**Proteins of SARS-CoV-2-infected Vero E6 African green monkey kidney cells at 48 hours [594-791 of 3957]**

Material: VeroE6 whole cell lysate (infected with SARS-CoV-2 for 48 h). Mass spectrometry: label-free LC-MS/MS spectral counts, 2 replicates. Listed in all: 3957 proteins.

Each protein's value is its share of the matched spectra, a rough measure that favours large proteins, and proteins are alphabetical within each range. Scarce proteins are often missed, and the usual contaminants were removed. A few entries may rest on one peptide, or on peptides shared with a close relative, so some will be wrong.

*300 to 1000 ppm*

| Id | Protein name |
| --- | --- |
| NP_001317192.1 | nascent polypeptide-associated complex subunit alpha |
| XP_007958989.1 | PREDICTED 60S ribosomal protein L23-like |
| XP_007959715.1 | PREDICTED NAD(P) transhydrogenase, mitochondrial isoform X1 |
| XP_007959824.1 | PREDICTED cathepsin B |
| XP_007962140.1 | PREDICTED nucleolar and coiled-body phosphoprotein 1 isoform X1 |
| XP_007962950.1 | PREDICTED actin-related protein 3 isoform X1 |
| XP_007963585.1 | PREDICTED obg-like ATPase 1 isoform X2 |
| XP_007963752.1 | PREDICTED nck-associated protein 1 isoform X1 |
| XP_007963764.1 | PREDICTED integrin alpha-V isoform X1 |
| XP_007965543.1 | PREDICTED putative ribosomal RNA methyltransferase NOP2 isoform X1 |
| XP_007966423.1 | PREDICTED 26S proteasome non-ATPase regulatory subunit 5 isoform X1 |
| XP_007966781.1 | PREDICTED endoplasmic reticulum resident protein 44 |
| XP_007968903.1 | PREDICTED DNA mismatch repair protein Msh2 |
| XP_007970822.1 | PREDICTED superkiller viralicidic activity 2-like 2 |
| XP_007973792.1 | PREDICTED DNA replication licensing factor MCM5 |
| XP_007974093.1 | PREDICTED ran GTPase-activating protein 1 isoform X1 |
| XP_007975960.1 | PREDICTED LOW QUALITY PROTEIN calcium-binding mitochondrial carrier protein SCaMC-1-like |
| XP_007976019.1 | PREDICTED RNA 3'-terminal phosphate cyclase isoform X1 |
| XP_007976092.1 | PREDICTED ATP-binding cassette sub-family D member 3 isoform X1 |
| XP_007977165.1 | PREDICTED uroporphyrinogen decarboxylase isoform X1 |
| XP_007977339.1 | PREDICTED nuclease-sensitive element-binding protein 1 isoform X1 |
| XP_007978635.1 | PREDICTED EF-hand domain-containing protein D2 |
| XP_007979405.1 | PREDICTED ATPase family AAA domain-containing protein 3A |
| XP_007981043.1 | PREDICTED calumenin isoform X1 |
| XP_007981847.1 | PREDICTED extended synaptotagmin-2 isoform X1 |
| XP_007982327.1 | PREDICTED cytochrome b-c1 complex subunit 1, mitochondrial |
| XP_007982413.1 | PREDICTED transforming protein RhoA |
| XP_007982930.1 | PREDICTED ADP-ribosylation factor 4 isoform X1 |
| XP_007983059.1 | PREDICTED 26S proteasome non-ATPase regulatory subunit 6 isoform X1 |
| XP_007984368.1 | PREDICTED 1,4-alpha-glucan-branching enzyme |
| XP_007984881.1 | PREDICTED UPF0568 protein C14orf166 homolog |
| XP_007985247.1 | PREDICTED eukaryotic translation initiation factor 2 subunit 1 |
| XP_007985761.1 | PREDICTED 26S protease regulatory subunit 4 |
| XP_007987306.1 | PREDICTED 60 kDa SS-A\Ro ribonucleoprotein |
| XP_007988351.1 | PREDICTED isoleucine--tRNA ligase, mitochondrial |
| XP_007991938.1 | PREDICTED AP-1 complex subunit gamma-1 isoform X1 |
| XP_007992306.1 | PREDICTED lysine--tRNA ligase isoform X1 |
| XP_007992773.1 | PREDICTED ATP synthase subunit delta, mitochondrial |
| XP_007992795.1 | PREDICTED guanidinoacetate N-methyltransferase isoform X2 |
| XP_007992974.1 | PREDICTED SWI\SNF-related matrix-associated actin-dependent regulator of chromatin subfamily E member 1-related |
| XP_007994243.1 | PREDICTED perilipin-3 |
| XP_007994872.1 | PREDICTED 26S proteasome non-ATPase regulatory subunit 8 |
| XP_007996167.1 | PREDICTED U4\U6 small nuclear ribonucleoprotein Prp31 |
| XP_007996208.1 | PREDICTED catenin delta-1 isoform X1 |
| XP_007997161.1 | PREDICTED septin-11 isoform X1 |
| XP_007998308.1 | PREDICTED peptidyl-prolyl cis-trans isomerase D isoform X1 |
| XP_007998821.1 | PREDICTED V-type proton ATPase subunit H isoform X1 |
| XP_007999371.1 | PREDICTED ribonuclease UK114 |
| XP_007999381.1 | PREDICTED apoptosis inhibitor 5 |
| XP_007999709.1 | PREDICTED WASH complex subunit strumpellin |
| XP_008000192.1 | PREDICTED 60S ribosomal protein L8 |
| XP_008001637.1 | PREDICTED poly(rC)-binding protein 2 isoform X11 |
| XP_008002528.1 | PREDICTED thymopoietin isoform X2 |
| XP_008002589.1 | PREDICTED ADP-ribosylation factor-like protein 1 |
| XP_008002666.1 | PREDICTED thioredoxin reductase 1, cytoplasmic isoform X1 |
| XP_008002709.1 | PREDICTED cytoskeleton-associated protein 4 |
| XP_008004632.1 | PREDICTED trophoblast glycoprotein |
| XP_008004943.1 | PREDICTED eukaryotic translation initiation factor 4 gamma 2 |
| XP_008007869.1 | PREDICTED transferrin receptor protein 1 isoform X1 |
| XP_008009127.1 | PREDICTED bleomycin hydrolase isoform X1 |
| XP_008009345.1 | PREDICTED acetyl-CoA carboxylase 1 isoform X1 |
| XP_008009786.1 | PREDICTED septin-9 isoform X5 |
| XP_008010005.1 | PREDICTED 40S ribosomal protein S21 |
| XP_008011087.1 | PREDICTED LIM and SH3 domain protein 1 isoform X1 |
| XP_008013612.1 | PREDICTED vesicular integral-membrane protein VIP36 |
| XP_008015221.1 | PREDICTED isovaleryl-CoA dehydrogenase, mitochondrial |
| XP_008015269.1 | PREDICTED signal recognition particle 14 kDa protein |
| XP_008015445.1 | PREDICTED enoyl-CoA hydratase, mitochondrial |
| XP_008016445.1 | PREDICTED argininosuccinate lyase |
| XP_008016807.1 | PREDICTED cytochrome P450 3A5 isoform X1 |
| XP_008017401.1 | PREDICTED histone H2A type 2-C |
| XP_008017656.1 | PREDICTED malignant T-cell-amplified sequence 1 isoform X1 |
| XP_008018608.1 | PREDICTED phosphatidylinositol-binding clathrin assembly protein isoform X1 |
| XP_008019412.1 | PREDICTED RNA-binding protein Raly isoform X1 |

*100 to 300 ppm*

| Gene or accession | Name | Organism |
| --- | --- | --- |
| AHB30379.1 | SAM domain and HD domain-containing protein 1 | Chlorocebus sabaeus |
| XP_007958607.1 | PREDICTED importin subunit alpha-4 isoform X1 | Chlorocebus sabaeus |
| XP_007958690.1 | PREDICTED suppressor of G2 allele of SKP1 homolog isoform X1 | Chlorocebus sabaeus |
| XP_007959493.1 | PREDICTED activated RNA polymerase II transcriptional coactivator p15 | Chlorocebus sabaeus |
| XP_007959728.1 | PREDICTED succinate dehydrogenase [ubiquinone] flavoprotein subunit, mitochondrial | Chlorocebus sabaeus |
| XP_007959787.1 | PREDICTED 5'-3' exoribonuclease 2 isoform X1 | Chlorocebus sabaeus |
| XP_007960095.1 | PREDICTED cell cycle and apoptosis regulator protein 2 isoform X1 | Chlorocebus sabaeus |
| XP_007960253.1 | PREDICTED ras-related protein Rap-1b | Chlorocebus sabaeus |
| XP_007960434.1 | PREDICTED nucleolar protein 56 isoform X1 | Chlorocebus sabaeus |
| XP_007960863.1 | PREDICTED glutamate dehydrogenase 1, mitochondrial | Chlorocebus sabaeus |
| XP_007961026.1 | PREDICTED 40S ribosomal protein S24 isoform X1 | Chlorocebus sabaeus |
| XP_007961032.1 | PREDICTED 40S ribosomal protein S24 isoform X6 | Chlorocebus sabaeus |
| XP_007961340.1 | PREDICTED eukaryotic translation initiation factor 6 | Chlorocebus sabaeus |
| XP_007961467.1 | PREDICTED heterogeneous nuclear ribonucleoprotein H3 isoform X1 | Chlorocebus sabaeus |
| XP_007961940.1 | PREDICTED RRP12-like protein | Chlorocebus sabaeus |
| XP_007962635.1 | PREDICTED glutaredoxin-3 | Chlorocebus sabaeus |
| XP_007962923.1 | PREDICTED acyl-CoA-binding protein isoform X2 | Chlorocebus sabaeus |
| XP_007963230.1 | PREDICTED D-dopachrome decarboxylase | Chlorocebus sabaeus |
| XP_007965613.1 | PREDICTED ubiquitin carboxyl-terminal hydrolase 5 isoform X2 | Chlorocebus sabaeus |
| XP_007967567.1 | PREDICTED splicing factor U2AF 35 kDa subunit isoform X1 | Chlorocebus sabaeus |
| XP_007968141.1 | PREDICTED pyruvate carboxylase, mitochondrial isoform X1 | Chlorocebus sabaeus |
| XP_007968181.1 | PREDICTED pentatricopeptide repeat domain-containing protein 3, mitochondrial | Chlorocebus sabaeus |
| XP_007968400.1 | PREDICTED integrin beta-2 isoform X1 | Chlorocebus sabaeus |
| XP_007968510.1 | PREDICTED prenylcysteine oxidase 1 | Chlorocebus sabaeus |
| XP_007968649.1 | PREDICTED UTP--glucose-1-phosphate uridylyltransferase isoform X1 | Chlorocebus sabaeus |
| XP_007968753.1 | PREDICTED polyribonucleotide nucleotidyltransferase 1, mitochondrial isoform X1 | Chlorocebus sabaeus |
| XP_007968813.1 | PREDICTED reticulon-4 isoform X4 | Chlorocebus sabaeus |
| XP_007969316.1 | PREDICTED protein phosphatase 1G | Chlorocebus sabaeus |
| XP_007969893.1 | PREDICTED 40S ribosomal protein SA isoform X2 | Chlorocebus sabaeus |
| XP_007970053.1 | PREDICTED peroxisomal bifunctional enzyme | Chlorocebus sabaeus |
| XP_007970458.1 | PREDICTED DNA replication licensing factor MCM3 isoform X1 | Chlorocebus sabaeus |
| XP_007971663.1 | PREDICTED histone H2A type 1 | Chlorocebus sabaeus |
| XP_007971906.1 | PREDICTED transmembrane protein 14C | Chlorocebus sabaeus |
| XP_007972015.1 | PREDICTED tubulin beta-2B chain-like | Chlorocebus sabaeus |
| XP_007972903.1 | PREDICTED AFG3-like protein 2 | Chlorocebus sabaeus |
| XP_007973054.1 | PREDICTED methylcrotonoyl-CoA carboxylase beta chain, mitochondrial isoform X1 | Chlorocebus sabaeus |
| XP_007973305.1 | PREDICTED macrophage migration inhibitory factor | Chlorocebus sabaeus |
| XP_007973785.1 | PREDICTED target of Myb protein 1 isoform X1 | Chlorocebus sabaeus |
| XP_007974446.1 | PREDICTED lipase maturation factor 2 | Chlorocebus sabaeus |
| XP_007975037.1 | PREDICTED dihydrofolate reductase isoform X3 | Chlorocebus sabaeus |
| XP_007975337.1 | PREDICTED protein S100-A11 | Chlorocebus sabaeus |
| XP_007976407.1 | PREDICTED far upstream element-binding protein 1 isoform X1 | Chlorocebus sabaeus |
| XP_007976904.1 | PREDICTED carnitine O-palmitoyltransferase 2, mitochondrial | Chlorocebus sabaeus |
| XP_007977028.1 | PREDICTED UMP-CMP kinase | Chlorocebus sabaeus |
| XP_007977803.1 | PREDICTED KH domain-containing, RNA-binding, signal transduction-associated protein 1 | Chlorocebus sabaeus |
| XP_007978048.1 | PREDICTED nuclear migration protein nudC isoform X1 | Chlorocebus sabaeus |
| XP_007978248.1 | PREDICTED hydroxymethylglutaryl-CoA lyase, mitochondrial isoform X1 | Chlorocebus sabaeus |
| XP_007978264.1 | PREDICTED 60S ribosomal protein L11 | Chlorocebus sabaeus |
| XP_007979451.1 | PREDICTED protein NipSnap homolog 2 isoform X1 | Chlorocebus sabaeus |
| XP_007979622.1 | PREDICTED 2-oxoglutarate dehydrogenase, mitochondrial isoform X1 | Chlorocebus sabaeus |
| XP_007980033.1 | PREDICTED acylpyruvase FAHD1, mitochondrial | Chlorocebus sabaeus |
| XP_007980080.1 | PREDICTED transmembrane glycoprotein NMB | Chlorocebus sabaeus |
| XP_007982375.1 | PREDICTED inosine-5'-monophosphate dehydrogenase 2 isoform X1 | Chlorocebus sabaeus |
| XP_007983481.1 | PREDICTED nuclear pore membrane glycoprotein 210 | Chlorocebus sabaeus |
| XP_007983500.1 | PREDICTED ubiquitin carboxyl-terminal hydrolase 7 isoform X1 | Chlorocebus sabaeus |
| XP_007983501.1 | PREDICTED transmembrane protein 43 | Chlorocebus sabaeus |
| XP_007983610.1 | PREDICTED acyl-CoA dehydrogenase family member 9, mitochondrial | Chlorocebus sabaeus |
| XP_007983643.1 | PREDICTED ruvB-like 1 isoform X1 | Chlorocebus sabaeus |
| XP_007983676.1 | PREDICTED DNA replication licensing factor MCM2 isoform X1 | Chlorocebus sabaeus |
| XP_007983739.1 | PREDICTED uridine 5'-monophosphate synthase | Chlorocebus sabaeus |
| XP_007984660.1 | PREDICTED signal recognition particle 54 kDa protein | Chlorocebus sabaeus |
| XP_007984863.1 | PREDICTED uncharacterized protein LOC103228971 isoform X1 | Chlorocebus sabaeus |
| XP_007984945.1 | PREDICTED kinectin isoform X1 | Chlorocebus sabaeus |
| XP_007986130.1 | PREDICTED eukaryotic translation initiation factor 5 isoform X1 | Chlorocebus sabaeus |
| XP_007986178.1 | PREDICTED inverted formin-2 isoform X1 | Chlorocebus sabaeus |
| XP_007987145.1 | PREDICTED aminopeptidase B | Chlorocebus sabaeus |
| XP_007988636.1 | PREDICTED protein unc-45 homolog A isoform X1 | Chlorocebus sabaeus |
| XP_007989474.1 | PREDICTED spermine synthase isoform X2 | Chlorocebus sabaeus |
| XP_007990345.1 | PREDICTED dnaJ homolog subfamily A member 2 | Chlorocebus sabaeus |
| XP_007992380.1 | PREDICTED estradiol 17-beta-dehydrogenase 2 | Chlorocebus sabaeus |
| XP_007993308.1 | PREDICTED 40S ribosomal protein S28 | Chlorocebus sabaeus |
| XP_007993418.1 | PREDICTED hsp90 co-chaperone Cdc37 | Chlorocebus sabaeus |
| XP_007993996.1 | PREDICTED inositol-3-phosphate synthase 1 | Chlorocebus sabaeus |
| XP_007995079.1 | PREDICTED heterogeneous nuclear ribonucleoprotein U-like protein 1 isoform X1 | Chlorocebus sabaeus |
| XP_007995176.1 | PREDICTED platelet-activating factor acetylhydrolase IB subunit gamma | Chlorocebus sabaeus |
| XP_007995836.1 | PREDICTED DNA polymerase delta catalytic subunit isoform X1 | Chlorocebus sabaeus |
| XP_007998075.1 | PREDICTED SWI\SNF-related matrix-associated actin-dependent regulator of chromatin subfamily A member 5 isoform X1 | Chlorocebus sabaeus |
| XP_007998120.1 | PREDICTED cytoskeleton-associated protein 5 isoform X1 | Chlorocebus sabaeus |
| XP_007998909.1 | PREDICTED ras-related protein Rab-2A isoform X1 | Chlorocebus sabaeus |
| XP_007999236.1 | PREDICTED 2,4-dienoyl-CoA reductase, mitochondrial | Chlorocebus sabaeus |
| XP_007999459.1 | PREDICTED V-type proton ATPase subunit C 1 | Chlorocebus sabaeus |
| XP_007999781.1 | PREDICTED protein NDRG1 isoform X1 | Chlorocebus sabaeus |
| XP_008000016.1 | PREDICTED poly(U)-binding-splicing factor PUF60 isoform X1 | Chlorocebus sabaeus |
| XP_008000025.1 | PREDICTED protein scribble homolog isoform X1 | Chlorocebus sabaeus |
| XP_008000568.1 | PREDICTED phosphotriesterase-related protein isoform X1 | Chlorocebus sabaeus |
| XP_008001022.1 | PREDICTED presequence protease, mitochondrial | Chlorocebus sabaeus |
| XP_008001220.1 | PREDICTED 6-phosphofructokinase, muscle type isoform X1 | Chlorocebus sabaeus |
| XP_008001545.1 | PREDICTED keratin, type II cytoskeletal 8 isoform X1 | Chlorocebus sabaeus |
| XP_008001972.1 | PREDICTED methionine--tRNA ligase, cytoplasmic | Chlorocebus sabaeus |
| XP_008002690.1 | PREDICTED WASH complex subunit 7 isoform X1 | Chlorocebus sabaeus |
| XP_008003590.1 | PREDICTED 60S ribosomal protein L6 | Chlorocebus sabaeus |
| XP_008003713.1 | PREDICTED dipeptidyl peptidase 2 isoform X1 | Chlorocebus sabaeus |
| XP_008003816.1 | PREDICTED mitochondrial-processing peptidase subunit alpha isoform X1 | Chlorocebus sabaeus |
| XP_008004944.1 | PREDICTED utrophin isoform X1 | Chlorocebus sabaeus |
| XP_008006763.1 | PREDICTED elongation factor G, mitochondrial | Chlorocebus sabaeus |
| XP_008006813.1 | PREDICTED GMP synthase [glutamine-hydrolyzing] isoform X1 | Chlorocebus sabaeus |
| XP_008007620.1 | PREDICTED programmed cell death 6-interacting protein isoform X1 | Chlorocebus sabaeus |
| XP_008007995.1 | PREDICTED adapter molecule crk isoform X1 | Chlorocebus sabaeus |
| XP_008008773.1 | PREDICTED serine hydroxymethyltransferase, cytosolic isoform X1 | Chlorocebus sabaeus |
| XP_008008883.1 | PREDICTED replication protein A 70 kDa DNA-binding subunit | Chlorocebus sabaeus |
| XP_008009035.1 | PREDICTED flotillin-2 isoform X1 | Chlorocebus sabaeus |
| XP_008009814.1 | PREDICTED serine\arginine-rich splicing factor 2 | Chlorocebus sabaeus |
| XP_008010094.1 | PREDICTED 60S ribosomal protein L38 isoform X1 | Chlorocebus sabaeus |
| XP_008010705.1 | PREDICTED dual specificity protein phosphatase 3 | Chlorocebus sabaeus |
| XP_008010743.1 | PREDICTED 60S ribosomal protein L27 | Chlorocebus sabaeus |
| XP_008010880.1 | PREDICTED 2',3'-cyclic-nucleotide 3'-phosphodiesterase isoform X1 | Chlorocebus sabaeus |
| XP_008011357.1 | PREDICTED lysosomal alpha-glucosidase isoform X1 | Chlorocebus sabaeus |
| XP_008011451.1 | PREDICTED mitochondrial dicarboxylate carrier isoform X1 | Chlorocebus sabaeus |
| XP_008012095.1 | PREDICTED cytochrome c-like | Chlorocebus sabaeus |
| XP_008013253.1 | PREDICTED ras GTPase-activating protein-binding protein 1 isoform X1 | Chlorocebus sabaeus |
| XP_008013826.1 | PREDICTED elongation factor Tu GTP-binding domain-containing protein 1 isoform X1 | Chlorocebus sabaeus |
| XP_008014442.1 | PREDICTED 14-3-3 protein beta\alpha | Chlorocebus sabaeus |
| XP_008014507.1 | PREDICTED sorting nexin-1 isoform X3 | Chlorocebus sabaeus |
| XP_008014569.1 | PREDICTED vacuolar protein sorting-associated protein 13C isoform X1 | Chlorocebus sabaeus |
| XP_008014743.1 | PREDICTED 60S ribosomal protein L18 | Chlorocebus sabaeus |
| XP_008015515.1 | PREDICTED DNA topoisomerase 1 | Chlorocebus sabaeus |
| XP_008015999.1 | PREDICTED dihydropteridine reductase | Chlorocebus sabaeus |
| XP_008016515.1 | PREDICTED eukaryotic translation initiation factor 4H isoform X1 | Chlorocebus sabaeus |
| XP_008016595.1 | PREDICTED 14-3-3 protein gamma | Chlorocebus sabaeus |
| XP_008018672.1 | PREDICTED superoxide dismutase | Chlorocebus sabaeus |
| XP_008019320.1 | PREDICTED 40S ribosomal protein S25 | Chlorocebus sabaeus |
| XP_008019581.1 | PREDICTED dolichyl-diphosphooligosaccharide--protein glycosyltransferase subunit STT3A | Chlorocebus sabaeus |
| XP_008019984.1 | PREDICTED 60S ribosomal protein L21 isoform X1 | Chlorocebus sabaeus |
| YP_009725297.1 | leader protein | Severe acute respiratory syndrome coronavirus 2 |